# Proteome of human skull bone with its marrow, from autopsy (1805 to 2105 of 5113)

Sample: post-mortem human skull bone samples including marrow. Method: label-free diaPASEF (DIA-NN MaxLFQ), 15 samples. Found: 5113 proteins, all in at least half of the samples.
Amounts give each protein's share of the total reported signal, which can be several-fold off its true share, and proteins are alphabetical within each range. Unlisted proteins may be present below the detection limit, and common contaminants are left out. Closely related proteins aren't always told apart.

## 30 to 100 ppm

| gene name | protein |
| --- | --- |
| ABCF1 | ATP-binding cassette sub-family F member 1 |
| ACAN | Aggrecan core protein |
| ACAT2 | Acetyl-CoA acetyltransferase, cytosolic |
| ACOT13 | Acyl-coenzyme A thioesterase 13 |
| ACSS1 | Acetyl-coenzyme A synthetase 2-like, mitochondrial |
| ADAM10 | Disintegrin and metalloproteinase domain-containing protein 10 |
| AGA | N(4)-(beta-N-acetylglucosaminyl)-L-asparaginase |
| AGL | Glycogen debranching enzyme |
| AGO2 | Protein argonaute-2 |
| AHSA1 | Activator of 90 kDa heat shock protein ATPase homolog 1 |
| ALDH16A1 | Aldehyde dehydrogenase family 16 member A1 |
| ALDH1A2 | Retinal dehydrogenase 2 |
| ALOX15 | Polyunsaturated fatty acid lipoxygenase ALOX15 |
| ALOX5 | Polyunsaturated fatty acid 5-lipoxygenase |
| ALPK1 | Alpha-protein kinase 1 |
| ANO10 | Anoctamin-10 |
| APOL1 | Apolipoprotein L1 |
| ARAP1 | Arf-GAP with Rho-GAP domain, ANK repeat and PH domain-containing protein 1 |
| ARHGAP4 | Rho GTPase-activating protein 4 |
| ARHGAP45 | Rho GTPase-activating protein 45 |
| ARHGEF1 | Rho guanine nucleotide exchange factor 1 |
| ASPH | Aspartyl/asparaginyl beta-hydroxylase |
| ATG3 | Ubiquitin-like-conjugating enzyme ATG3 |
| ATP2B4 | Plasma membrane calcium-transporting ATPase 4 |
| BCKDHA | 2-oxoisovalerate dehydrogenase subunit alpha, mitochondrial |
| BLOC1S2 | Biogenesis of lysosome-related organelles complex 1 subunit 2 |
| BOLA2 | BolA-like protein 2 |
| BZW2 | eIF5-mimic protein 1 |
| C11orf54 | Ester hydrolase C11orf54 |
| C1QC | Complement C1q subcomponent subunit C |
| C1R | Complement C1r subcomponent |
| C7 | Complement component C7 |
| C8A | Complement component C8 alpha chain |
| CAB39 | Calcium-binding protein 39 |
| CAMK2D | Calcium/calmodulin-dependent protein kinase type II subunit delta |
| CAMSAP3 | Calmodulin-regulated spectrin-associated protein 3 |
| CARHSP1 | Calcium-regulated heat-stable protein 1 |
| CCDC171 | Coiled-coil domain-containing protein 171 |
| CD177 | CD177 antigen |
| CD38 | ADP-ribosyl cyclase/cyclic ADP-ribose hydrolase 1 |
| CD48 | CD48 antigen |
| CDC27 | Cell division cycle protein 27 homolog |
| CDC42BPA | Serine/threonine-protein kinase MRCK alpha |
| CDC5L | Cell division cycle 5-like protein |
| CDCA2 | Cell division cycle-associated protein 2 |
| CDK6 | Cyclin-dependent kinase 6 |
| CEBPE | CCAAT/enhancer-binding protein epsilon |
| CGNL1 | Cingulin-like protein 1 |
| CHID1 | Chitinase domain-containing protein 1 |
| CILP | Cartilage intermediate layer protein 1 |
| CKAP5 | Cytoskeleton-associated protein 5 |
| CLIC2 | Chloride intracellular channel protein 2 |
| CNPY3 | Protein canopy homolog 3 |
| CNRIP1 | CB1 cannabinoid receptor-interacting protein 1 |
| CNTRL | Centriolin |
| COMMD2 | COMM domain-containing protein 2 |
| COMMD5 | COMM domain-containing protein 5 |
| COPS2 | COP9 signalosome complex subunit 2 |
| COX7C | Cytochrome c oxidase subunit 7C, mitochondrial |
| CPNE2 | Copine-2 |
| CPPED1 | Serine/threonine-protein phosphatase CPPED1 |
| CPSF6 | Cleavage and polyadenylation specificity factor subunit 6 |
| CPT2 | Carnitine O-palmitoyltransferase 2, mitochondrial |
| CRELD2 | Protein disulfide isomerase CRELD2 |
| CRLF3 | Cytokine receptor-like factor 3 |
| CST7 | Cystatin-F |
| CTNNA1 | Catenin alpha-1 |
| CUL4A | Cullin-4A |
| CYB5B | Cytochrome b5 type B |
| CYBRD1 | Plasma membrane ascorbate-dependent reductase CYBRD1 |
| CYFIP2 | Cytoplasmic FMR1-interacting protein 2 |
| CYGB | Cytoglobin |
| CYP2D7/CYP2D6 | Cytochrome P450 2D7 |
| CYP4F3 | Cytochrome P450 4F3 |
| CYP4F8/CYP4F3 | Cytochrome P450 4F8 |
| CZIB | CXXC motif containing zinc binding protein |
| DBNL | Drebrin-like protein |
| DCK | Deoxycytidine kinase |
| DCTN3 | Dynactin subunit 3 |
| DDX6 | Probable ATP-dependent RNA helicase DDX6 |
| DEF6 | Differentially expressed in FDCP 6 homolog |
| DIABLO | Diablo IAP-binding mitochondrial protein |
| DLG2 | Disks large homolog 2 |
| DNAJC3 | DnaJ homolog subfamily C member 3 |
| DNAJC7 | DnaJ homolog subfamily C member 7 |
| DOK3 | Docking protein 3 |
| DPM3 | Dolichol-phosphate mannosyltransferase subunit 3 |
| DPY30 | Protein dpy-30 homolog |
| DSP | Desmoplakin |
| EDF1 | Endothelial differentiation-related factor 1 |
| EFCAB5 | EF-hand calcium-binding domain-containing protein 5 |
| EIF2S2 | Eukaryotic translation initiation factor 2 subunit 2 |
| EIF4H | Eukaryotic translation initiation factor 4H |
| EIF5B | Eukaryotic translation initiation factor 5B |
| ELMO1 | Engulfment and cell motility protein 1 |
| EML3 | Echinoderm microtubule-associated protein-like 3 |
| EML4 | Echinoderm microtubule-associated protein-like 4 |
| ENPP4 | Bis(5'-adenosyl)-triphosphatase ENPP4 |
| ENY2 | Transcription and mRNA export factor ENY2 |
| EPB41L2 | Band 4.1-like protein 2 |
| EPDR1 | Mammalian ependymin-related protein 1 |
| EPS15 | Epidermal growth factor receptor substrate 15 |
| ERLIN1 | Erlin-1 |
| ESRRB | Steroid hormone receptor ERR2 |
| ETHE1 | Persulfide dioxygenase ETHE1, mitochondrial |
| EVL | Ena/VASP-like protein |
| FAF1 | FAS-associated factor 1 |
| FAM120A | Constitutive coactivator of PPAR-gamma-like protein 1 |
| FAM186A | Protein FAM186A |
| FBLN1 | Fibulin-1 |
| FBP1 | Fructose-1,6-bisphosphatase 1 |
| FCAR | Immunoglobulin alpha Fc receptor |
| FKBP10 | Peptidyl-prolyl cis-trans isomerase FKBP10 |
| FKBP15 | FK506-binding protein 15 |
| FKBP3 | Peptidyl-prolyl cis-trans isomerase FKBP3 |
| FOCAD | Focadhesin |
| G3BP1 | Ras GTPase-activating protein-binding protein 1 |
| GABARAPL2 | Gamma-aminobutyric acid receptor-associated protein-like 2 |
| GBP1 | Guanylate-binding protein 1 |
| GCN1 | Stalled ribosome sensor GCN1 |
| GGA3 | ADP-ribosylation factor-binding protein GGA3 |
| GIMAP1 | GTPase IMAP family member 1 |
| GLUL | Glutamine synthetase |
| GMDS | GDP-mannose 4,6 dehydratase |
| GMFB | Glia maturation factor beta |
| GNB2 | Guanine nucleotide-binding protein G(I)/G(S)/G(T) subunit beta-2 |
| GP1BA | Platelet glycoprotein Ib alpha chain |
| GPX3 | Glutathione peroxidase 3 |
| GSPT1/GSPT2 | Eukaryotic peptide chain release factor GTP-binding subunit ERF3A |
| GTF2F2 | General transcription factor IIF subunit 2 |
| GTF2IRD2 | General transcription factor II-I repeat domain-containing protein 2A |
| GTPBP1 | GTP-binding protein 1 |
| HBZ | Hemoglobin subunit zeta |
| HDHD2 | Haloacid dehalogenase-like hydrolase domain-containing protein 2 |
| HIBADH | 3-hydroxyisobutyrate dehydrogenase, mitochondrial |
| HIBCH | 3-hydroxyisobutyryl-CoA hydrolase, mitochondrial |
| HK2 | Hexokinase-2 |
| HMGB3 | High mobility group protein B3 |
| HOMER3 | Homer protein homolog 3 |
| HS1BP3 | HCLS1-binding protein 3 |
| HSD17B11 | Estradiol 17-beta-dehydrogenase 11 |
| HSPB3 | Heat shock protein beta-3 |
| HYI | Putative hydroxypyruvate isomerase |
| IAH1 | Isoamyl acetate-hydrolyzing esterase 1 homolog |
| IARS2 | Isoleucine--tRNA ligase, mitochondrial |
| IDE | Insulin-degrading enzyme |
| IFI16 | Gamma-interferon-inducible protein 16 |
| IFITM5 | Interferon-induced transmembrane protein 5 |
| IGF2R | Cation-independent mannose-6-phosphate receptor |
| IGHV3-49 | Immunoglobulin heavy variable 3-49 |
| IPO7 | Importin-7 |
| ISOC1 | Isochorismatase domain-containing protein 1 |
| KNTC1 | Kinetochore-associated protein 1 |
| KPNA2 | Importin subunit alpha-1 |
| KRT20 | Keratin, type I cytoskeletal 20 |
| LAMA5 | Laminin subunit alpha-5 |
| LETM1 | Mitochondrial proton/calcium exchanger protein |
| LGALS9 | Galectin-9 |
| LIN7C | Protein lin-7 homolog C |
| LIPA | Lysosomal acid lipase/cholesteryl ester hydrolase |
| LNPK | Endoplasmic reticulum junction formation protein lunapark |
| LONP1 | Lon protease homolog, mitochondrial |
| LRRFIP1 | Leucine-rich repeat flightless-interacting protein 1 |
| LRRK2 | Leucine-rich repeat serine/threonine-protein kinase 2 |
| LTC4S | Leukotriene C4 synthase |
| LUC7L3 | Luc7-like protein 3 |
| MACROH2A2 | Core histone macro-H2A.2 |
| MAN2A1 | Alpha-mannosidase 2 |
| MAP3K5 | Mitogen-activated protein kinase kinase kinase 5 |
| MAPK14 | Mitogen-activated protein kinase 14 |
| MAPK3 | Mitogen-activated protein kinase 3 |
| MAPRE2 | Microtubule-associated protein RP/EB family member 2 |
| MARS1 | Methionine--tRNA ligase, cytoplasmic |
| MCAM | Cell surface glycoprotein MUC18 |
| MFSD10 | Major facilitator superfamily domain-containing protein 10 |
| MRC1 | Macrophage mannose receptor 1 |
| MRPL12 | Large ribosomal subunit protein bL12m |
| MRPL43 | Large ribosomal subunit protein mL43 |
| MTA2 | Metastasis-associated protein MTA2 |
| MTAP | S-methyl-5'-thioadenosine phosphorylase |
| MTCH2 | Mitochondrial carrier homolog 2 |
| MTDH | Protein LYRIC |
| MYH1 | Myosin-1 |
| NAA15 | N-alpha-acetyltransferase 15, NatA auxiliary subunit |
| NADK2 | NAD kinase 2, mitochondrial |
| NADSYN1 | Glutamine-dependent NAD(+) synthetase |
| NAP1L1 | Nucleosome assembly protein 1-like 1 |
| NDST2 | Bifunctional heparan sulfate N-deacetylase/N-sulfotransferase 2 |
| NDUFA10 | NADH dehydrogenase [ubiquinone] 1 alpha subcomplex subunit 10, mitochondrial |
| NDUFA4 | Cytochrome c oxidase subunit NDUFA4 |
| NDUFA6 | NADH dehydrogenase [ubiquinone] 1 alpha subcomplex subunit 6 |
| NDUFA7 | NADH dehydrogenase [ubiquinone] 1 alpha subcomplex subunit 7 |
| NDUFB3 | NADH dehydrogenase [ubiquinone] 1 beta subcomplex subunit 3 |
| NDUFS5 | NADH dehydrogenase [ubiquinone] iron-sulfur protein 5 |
| NDUFS7 | NADH dehydrogenase [ubiquinone] iron-sulfur protein 7, mitochondrial |
| NHP2 | H/ACA ribonucleoprotein complex subunit 2 |
| NID2 | Nidogen-2 |
| NLRC5 | Protein NLRC5 |
| NME3 | Nucleoside diphosphate kinase 3 |
| NUP155 | Nuclear pore complex protein Nup155 |
| P4HA1 | Prolyl 4-hydroxylase subunit alpha-1 |
| PABPC4 | Polyadenylate-binding protein 4 |
| PCK2 | Phosphoenolpyruvate carboxykinase [GTP], mitochondrial |
| PDS5A | Sister chromatid cohesion protein PDS5 homolog A |
| PFKM | ATP-dependent 6-phosphofructokinase, muscle type |
| PGAM5 | Serine/threonine-protein phosphatase PGAM5, mitochondrial |
| PGK2 | Phosphoglycerate kinase 2 |
| PGP | Glycerol-3-phosphate phosphatase |
| PIGT | GPI-anchor transamidase component PIGT |
| PLAT | Tissue-type plasminogen activator |
| PLCG2 | 1-phosphatidylinositol 4,5-bisphosphate phosphodiesterase gamma-2 |
| PLEKHO2 | Pleckstrin homology domain-containing family O member 2 |
| PNN | Pinin |
| POLR2A | DNA-directed RNA polymerase II subunit RPB1 |
| POLR2B | DNA-directed RNA polymerase II subunit RPB2 |
| PON3 | Serum paraoxonase/lactonase 3 |
| PPP1CB | Serine/threonine-protein phosphatase PP1-beta catalytic subunit |
| PRDM2 | PR domain zinc finger protein 2 |
| PRTFDC1 | Phosphoribosyltransferase domain-containing protein 1 |
| PSME3 | Proteasome activator complex subunit 3 |
| RAB5C | Ras-related protein Rab-5C |
| RAB6A | Ras-related protein Rab-6A |
| RANGAP1 | Ran GTPase-activating protein 1 |
| RBM25 | RNA-binding protein 25 |
| RECQL | ATP-dependent DNA helicase Q1 |
| ROCK1 | Rho-associated protein kinase 1 |
| RPA3 | Replication protein A 14 kDa subunit |
| RPL32 | Large ribosomal subunit protein eL32 |
| RPL37A | Large ribosomal subunit protein eL43 |
| RTN4 | Reticulon-4 |
| RTRAF | RNA transcription, translation and transport factor protein |
| SACM1L | Phosphatidylinositol-3-phosphatase SAC1 |
| SART3 | Spliceosome associated factor 3, U4/U6 recycling protein |
| SCRN2 | Secernin-2 |
| SERPINA6 | Corticosteroid-binding globulin |
| SF3A3 | Splicing factor 3A subunit 3 |
| SF3B2 | Splicing factor 3B subunit 2 |
| SFXN1 | Sideroflexin-1 |
| SH3GLB1 | Endophilin-B1 |
| SLC25A1 | Tricarboxylate transport protein, mitochondrial |
| SLC25A11 | Mitochondrial 2-oxoglutarate/malate carrier protein |
| SLC25A5 | ADP/ATP translocase 2 |
| SMARCD2 | SWI/SNF-related matrix-associated actin-dependent regulator of chromatin subfamily D member 2 |
| SNCA | Alpha-synuclein |
| SNRNP40 | U5 small nuclear ribonucleoprotein 40 kDa protein |
| SNRPE | Small nuclear ribonucleoprotein E |
| SNU13 | NHP2-like protein 1 |
| SNX12 | Sorting nexin-12 |
| SP140L | Nuclear body protein SP140-like protein |
| SRCAP | Helicase SRCAP |
| SRPX | Sushi repeat-containing protein SRPX |
| STIM1 | Stromal interaction molecule 1 |
| STK17B | Serine/threonine-protein kinase 17B |
| SUGT1 | Protein SGT1 homolog |
| SWAP70 | Switch-associated protein 70 |
| SYK | Tyrosine-protein kinase SYK |
| SYNGR2 | Synaptogyrin-2 |
| TANC2 | Protein TANC2 |
| TANGO2 | Transport and Golgi organization protein 2 homolog |
| TAOK3 | Serine/threonine-protein kinase TAO3 |
| TCIRG1 | V-type proton ATPase 116 kDa subunit a 3 |
| TECR | Very-long-chain enoyl-CoA reductase |
| THEM6 | Protein THEM6 |
| TIPRL | TIP41-like protein |
| TK2 | Thymidine kinase 2, mitochondrial |
| TKFC | Triokinase/FMN cyclase |
| TLN2 | Talin-2 |
| TM9SF3 | Transmembrane 9 superfamily member 3 |
| TMED7 | Transmembrane emp24 domain-containing protein 7 |
| TMPO | Lamina-associated polypeptide 2, isoform alpha |
| TNNT1 | Troponin T, slow skeletal muscle |
| TNPO1 | Transportin-1 |
| TNS1 | Tensin-1 |
| TP53I3 | Quinone oxidoreductase PIG3 |
| TRAPPC8 | Trafficking protein particle complex subunit 8 |
| TRIM10 | Tripartite motif-containing protein 10 |
| TRIM25 | E3 ubiquitin/ISG15 ligase TRIM25 |
| TTC21B | Tetratricopeptide repeat protein 21B |
| TUBG1 | Tubulin gamma-1 chain |
| TWF1 | Twinfilin-1 |
| TXNDC17 | Thioredoxin domain-containing protein 17 |
| TYMP | Thymidine phosphorylase |
| UBA6 | Ubiquitin-like modifier-activating enzyme 6 |
| UBE2K | Ubiquitin-conjugating enzyme E2 K |
| UFD1 | Ubiquitin recognition factor in ER-associated degradation protein 1 |
| UFL1 | E3 UFM1-protein ligase 1 |
| UGGT2/UGGT1 | UDP-glucose:glycoprotein glucosyltransferase 2 |
| UMPS | Uridine 5'-monophosphate synthase |
| USO1 | General vesicular transport factor p115 |
| VAMP5 | Vesicle-associated membrane protein 5 |
| VAMP7 | Vesicle-associated membrane protein 7 |
| VAPB | Vesicle-associated membrane protein-associated protein B/C |
| VCAM1 | Vascular cell adhesion protein 1 |
| VRK1 | Serine/threonine-protein kinase VRK1 |
| WBP11 | WW domain-binding protein 11 |
| WDR77 | Methylosome protein WDR77 |
| WNK1 | Serine/threonine-protein kinase WNK1 |
| XPOT | Exportin-T |
| YKT6 | Synaptobrevin homolog YKT6 |
| ZFAND1 | AN1-type zinc finger protein 1 |
| ZYX | Zyxin |